Rattus norvegicus RAB7A interacting MON1-CCZ1 complex subunit 1 (Rimoc1) [A0A0G2JVL5]

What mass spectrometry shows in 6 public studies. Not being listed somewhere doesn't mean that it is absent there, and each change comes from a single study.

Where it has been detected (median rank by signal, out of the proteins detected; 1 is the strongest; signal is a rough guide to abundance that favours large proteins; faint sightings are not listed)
• cerebellum molecular layer | #1900 of 5100 (1 study)
• cerebellar white matter | #2500 of 4900 (1 study)
• PC12 cells | #2600 of 3900 (1 study)
• spinal cord | #3400 of 6900 (2 studies, 2700 to 4100)
• hippocampus | #4800 of 8500 (2 studies, 4700 to 5000)